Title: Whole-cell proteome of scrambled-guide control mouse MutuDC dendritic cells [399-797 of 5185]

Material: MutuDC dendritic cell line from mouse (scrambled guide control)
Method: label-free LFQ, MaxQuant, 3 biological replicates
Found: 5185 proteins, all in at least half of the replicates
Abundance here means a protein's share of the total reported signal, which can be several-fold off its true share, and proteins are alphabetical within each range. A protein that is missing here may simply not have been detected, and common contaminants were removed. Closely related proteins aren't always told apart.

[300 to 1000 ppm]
Aacs [Q9D2R0]; Abce1 [P61222]; Acat1 [Q8QZT1]; Acot7 [Q91V12]; Acsl5 [Q8JZR0]; Adh5 [P28474]; Ahsa1 [Q8BK64]; Akr1a1 [Q9JII6]; Aldh1a2 [Q62148]; Aldh2 [P47738]; Aldh9a1 [Q9JLJ2]; Anp32b [Q9EST5]; Anxa7 [Q07076]; Api5 [O35841]; Apobr [Q8VBT6]; Arpc5 [Q9CPW4]; Asah1 [Q9WV54]; Atp5po [Q9DB20]; Cacybp [Q9CXW3].
Capg [P24452]; Capza1 [P47753]; Cbx3 [P23198]; Cbx5 [Q61686]; Cdc37 [Q61081]; Cdk1 [P11440]; Clic4 [Q9QYB1]; Cndp2 [Q9D1A2]; Cnn2 [Q08093]; Copb1 [Q9JIF7]; Copb2 [O55029]; Copg1 [Q9QZE5]; Coro1c [Q9WUM4]; Cox4i1 [P19783]; Cse1l [Q9ERK4]; Cst3 [P21460]; Ctss [O70370]; Ddx17 [Q501J6]; Dek [Q7TNV0].
Dnaja1 [P63037]; Dock10 [Q8BZN6]; Dstn [Q9R0P5]; Edc4 [Q3UJB9]; Eif2s1 [Q6ZWX6]; Eif3c [Q8R1B4]; Eif3d [O70194]; Eif3e [P60229]; Eif3f [Q9DCH4]; Eif3h [Q91WK2]; Eif4g1 [Q6NZJ6]; Eif5b [Q05D44]; Erap1 [Q9EQH2]; Etfb [Q9DCW4]; Ezr [P26040]; Fbl [P35550]; Fen1 [P39749]; Gart [Q64737]; Gcn1 [E9PVA8].
Gm2a [Q60648]; Gmps [Q3THK7]; Gpd2 [Q64521]; Gspt1 [Q8R050]; Hdac1 [O09106]; Hnrnpll [Q921F4]; Hnrnpul2 [Q00PI9]; Hpcal1/Hpca [P62748]; Hprt1 [P00493]; Hsd17b12 [O70503]; Hsph1 [Q61699]; Ifi30 [Q9ESY9]; Immt [Q8CAQ8]; Itgax [Q9QXH4]; Itgb1 [P09055]; Itgb2 [P11835]; Kctd12 [Q6WVG3]; Khdrbs1 [Q60749]; Kif5b [Q61768].
Kpna2 [P52293]; Lars1 [Q8BMJ2]; Lasp1 [Q61792]; Lman2 [Q9DBH5]; Lrpprc [Q6PB66]; Mapre1 [Q61166]; Mars1 [Q68FL6]; Mvd [Q99JF5]; Mvp [Q9EQK5]; Naaa [Q9D7V9]; Nap1l1 [P28656]; Nars1 [Q8BP47]; Nasp [Q99MD9]; Nme2 [Q01768]; Npc2 [Q9Z0J0]; Nsun2 [Q1HFZ0]; Nucb1 [Q02819]; Nudc [O35685]; Numa1 [E9Q7G0].
Nup93 [Q8BJ71]; Pak2 [Q8CIN4]; Pdlim5 [Q8CI51]; Pgls [Q9CQ60]; Phb1 [P67778]; Phb2 [O35129]; Phgdh [Q61753]; Pld4 [Q8BG07]; Pnp [P23492]; Ppp2ca [P63330]; Prdx6 [O08709]; Psma1 [Q9R1P4]; Psma5 [Q9Z2U1]; Psmb10 [O35955]; Psmb2 [Q9R1P3]; Psmb4 [P99026]; Psmb8 [P28063]; Psmc1 [P62192]; Psmc3 [O88685].
Psmc4 [P54775]; Psmc6 [P62334]; Psmd12 [Q9D8W5]; Psmd13 [Q9WVJ2]; Psmd3 [P14685]; Ptges3 [Q9R0Q7]; Qars1 [Q8BML9]; Rab14 [Q91V41]; Rab43 [Q8CG50]; Rab5c [P35278]; Rab6a/Rab6b [P35279]; Rac1/Rac3 [P63001]; Raly [Q64012]; Ranbp2 [Q9ERU9]; Rap1a [P62835]; Rbm3 [O89086]; Rbm39 [Q8VH51]; Rcc2 [Q8BK67]; Rhoa [Q9QUI0].
Rhog [P84096]; Rpl15 [Q9CZM2]; Rpl22 [P67984]; Rpl26 [P61255]; Rpl27a [P14115]; Rpl31 [P62900]; Rpl34 [Q9D1R9]; Rpl36a [P83882]; Rpl37a [P61514]; Rpl8 [P62918]; Rps24 [P62849]; Rps27 [Q6ZWU9]; Ruvbl1 [P60122]; Ruvbl2 [Q9WTM5]; Samhd1 [Q60710]; Sarnp [Q9D1J3]; Sars1 [P26638]; Sdha [Q8K2B3]; Sec22b [O08547].
Septin2 [P42208]; Septin9 [Q80UG5]; Sf1 [Q64213]; Slc25a24 [Q8BMD8]; Slc25a3 [Q8VEM8]; Smc1a [Q9CU62]; Smc2 [Q8CG48]; Smc3 [Q9CW03]; Srrm2 [Q8BTI8]; Srsf1 [Q6PDM2]; Ssrp1 [Q08943]; St13 [Q99L47]; Stmn1 [P54227]; Strap [Q9Z1Z2]; Sumo2 [P61957]; Supt16h [Q920B9]; Tapbp [Q9R233]; Tars1 [Q9D0R2]; Tcea1 [P10711].
Tfrc [Q62351]; Tmed10 [Q9D1D4]; Tmpo [Q61033]; Tp53 [P02340]; Tpd52 [Q62393]; Tpp2 [Q64514]; Trim28 [Q62318]; Tubb6 [Q922F4]; Tufm [Q8BFR5]; Twf2 [Q9Z0P5]; Txndc5 [Q91W90]; U2af1 [Q9D883]; Ube2d3/Ube2d2 [P61079]; Ube2n [P61089]; Upf1 [Q9EPU0]; Uqcrc1 [Q9CZ13]; Uqcrc2 [Q9DB77]; Uso1 [Q9Z1Z0]; Vrk1 [Q80X41].
Xpo1 [Q6P5F9]; Yars1 [Q91WQ3].

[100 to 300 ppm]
Abcf2 [Q99LE6]; Acaa1a [Q921H8]; Acaca [Q5SWU9]; Acin1 [Q9JIX8]; Actr1a [P61164]; Adsl [P54822]; Adss2 [P46664]; Aimp1 [P31230]; Ak2 [Q9WTP6]; Akr1b1 [P45376]; Ano10 [Q8BH79]; Anpep [P97449]; Ap1g1 [P22892]; Ap2b1 [Q9DBG3]; Arcn1 [Q5XJY5]; Arhgap1 [Q5FWK3]; Arhgdib [Q61599]; Asns [Q61024]; Atox1 [O08997]; Atp5if1 [O35143]; Atp6v1a [P50516]; Atp6v1b2 [P62814]; Banf1 [O54962]; Baz1b [Q9Z277]; Bcap31 [Q61335]; Bpnt1 [Q9Z0S1]; Btf3 [Q64152]; Bub3 [Q9WVA3]; Bzw1 [Q9CQC6]; Cad [B2RQC6].
Cat [P24270]; Ccdc88b [Q4QRL3]; Cdc5l [Q6A068]; Ckap5 [A2AGT5]; Cmpk1 [Q9DBP5]; Cnot1 [Q6ZQ08]; Colgalt1 [Q8K297]; Cops4 [O88544]; Cox5a [P12787]; Cox5b [P19536]; Csde1 [Q91W50]; Cyb5r3 [Q9DCN2]; Dbn1 [Q9QXS6]; Dbnl [Q62418]; Ddost [O54734]; Ddx19a [Q61655]; Ddx39b [Q9Z1N5]; Ddx46 [Q569Z5]; Ddx6 [P54823]; Dhfr [P00375]; Dlst [Q9D2G2]; Dnaja2 [Q9QYJ0]; Dnajb11 [Q99KV1]; Dnm2 [P39054]; Dock2 [Q8C3J5]; Dpp3 [Q99KK7]; Efhd2 [Q9D8Y0]; Eif1/Eif1b [P48024]; Eif2s2 [Q99L45]; Eif3g [Q9Z1D1].
Eif3i [Q9QZD9]; Eif3k [Q9DBZ5]; Eif3m [Q99JX4]; Eif4b [Q8BGD9]; Eif4g2 [Q62448]; Eif4h [Q9WUK2]; Eif5 [P59325]; Eif6 [O55135]; Elmo1 [Q8BPU7]; Eloc [P83940]; Eps15l1 [Q60902]; Erh [P84089]; Esd [Q9R0P3]; Etf1 [Q8BWY3]; Evl [P70429]; Fabp5 [Q05816]; FAM120A [Q6A0A9]; Farsa [Q8C0C7]; Farsb [Q9WUA2]; Fau [P62862]; Fkbp2 [P45878]; Flii [Q9JJ28]; Fubp1 [Q91WJ8]; Get3 [O54984]; Gfpt1 [P47856]; Glg1 [Q61543]; Gls [D3Z7P3]; Gltp [Q9JL62]; Gpx1 [P11352]; Grk2 [Q99MK8].
Gsr [P47791]; Gsto1 [O09131]; H2-D1/H2-L [P01899]; H2-K1 [P01901]; Hars1 [Q61035]; Hcfc1 [Q61191]; Hk2 [O08528]; Hmox1 [P14901]; Hmox2 [O70252]; Hsd17b4 [P51660]; Idi1 [P58044]; Ipo9 [Q91YE6]; Lamp1 [P11438]; Lig1 [P37913]; Lmna [P48678]; Map4 [P27546]; Mbnl1 [Q9JKP5]; Mif [P34884]; Msh6 [P54276]; Mta2 [Q9R190]; Mtco2 [P00405]; Mthfd2 [P18155]; Mtpn [P62774]; Mtrex [Q9CZU3]; Nans [Q99J77]; Nap1l4 [Q78ZA7]; Ncapd2 [Q8K2Z4]; Nolc1 [E9Q5C9]; Nsfl1c [Q9CZ44]; Nup210 [Q9QY81].
Ogdh [Q60597]; Ostf1 [Q62422]; Otub1 [Q7TQI3]; P4ha1 [Q60715]; Park7 [Q99LX0]; Pds5a [Q6A026]; Pebp1 [P70296]; Pgd [Q9DCD0]; Pitpna [P53810]; Plin3 [Q9DBG5]; Ppa1 [Q9D819]; Ppid [Q9CR16]; Ppp1r13b [Q62415]; Prep [Q9QUR6]; Prkcsh [O08795]; Prrc2c [Q3TLH4]; Psip1 [Q99JF8]; Psma4 [Q9R1P0]; Psmb3 [Q9R1P1]; Psmd4 [O35226]; Psmd6 [Q99JI4]; Psmd7 [P26516]; Psme3 [P61290]; Ptprc [P06800]; Puf60 [Q3UEB3]; Rab10 [P61027]; Rad23b [P54728]; Ranbp3 [Q9CT10]; Rangap1 [P46061]; Rgs10 [Q9CQE5].
Rpa1 [Q8VEE4]; Rpl10/Rpl10l [Q6ZWV3]; Rpl29 [P47915]; Rpl32 [P62911]; Rpl38 [Q9JJI8]; Rps15 [P62843]; Rrm2 [P11157]; Rtn4 [Q99P72]; Sae1 [Q9R1T2]; Sdf2l1 [Q9ESP1]; Sdhb [Q9CQA3]; Sec23b [Q9D662]; Sec31a [Q3UPL0]; Sf3a1 [Q8K4Z5]; Sfxn1 [Q99JR1]; Slc3a2 [P10852]; Slk [O54988]; Smarcc1 [P97496]; Smchd1 [Q6P5D8]; Smu1 [Q3UKJ7]; Snrnp70 [Q62376]; Snrpd1 [P62315]; Snrpe [P62305]; Snu13 [Q9D0T1]; Snx5 [Q9D8U8]; Snx6 [Q6P8X1]; Sptan1 [P16546]; Sqstm1 [Q64337]; Srp68 [Q8BMA6]; Srrt [Q99MR6].
Srsf6 [Q3TWW8]; Srsf7 [Q8BL97]; Ssr4 [Q62186]; Stat1 [P42225]; Sugt1 [Q9CX34]; Tap1 [P21958]; Tap2 [P36371]; Tbca [P48428]; Thrap3 [Q569Z6]; Timm44 [O35857]; Tmed9 [Q99KF1]; Tnpo1 [Q8BFY9]; Top1 [Q04750]; Tor1aip1 [Q921T2]; Tra2b [P62996]; Tsn [Q62348]; Txnl1 [Q8CDN6]; Uba6 [Q8C7R4]; Ubap2l [Q80X50]; Ube2k [P61087]; Ube2l3 [P68037]; Ubtf [P25976]; Usp5 [P56399]; Vasp [P70460]; Vav1 [P27870]; Wars1 [P32921]; Xpnpep1 [Q6P1B1].